WDR1, WD repeat-containing protein 1, Salmo salar

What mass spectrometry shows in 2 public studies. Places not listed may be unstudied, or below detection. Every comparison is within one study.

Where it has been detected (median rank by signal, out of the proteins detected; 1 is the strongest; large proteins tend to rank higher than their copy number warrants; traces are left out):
• cerebellum  no. 120 of 9300 (1 study)
• skin mucus  no. 48 of 860 (1 study)
• telencephalon  no. 350 of 9700 (1 study)
• optic tectum  no. 440 of 9400 (1 study)
• medulla oblongata  no. 440 of 9100 (1 study)
• pituitary gland  no. 540 of 9400 (1 study)